**Sad1 and UNC84 domain containing 2 (SUN2), Felis catus**

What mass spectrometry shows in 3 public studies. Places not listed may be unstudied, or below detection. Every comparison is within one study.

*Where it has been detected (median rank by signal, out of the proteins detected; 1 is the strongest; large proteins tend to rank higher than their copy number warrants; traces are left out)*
- skeletal muscle  no. 1300 of 2100 (1 study)
- connective tissue  no. 1200 of 1800 (1 study)
- renal cortex  no. 1600 of 2600 (1 study)
- oocytes  no. 2200 of 3200 (1 study)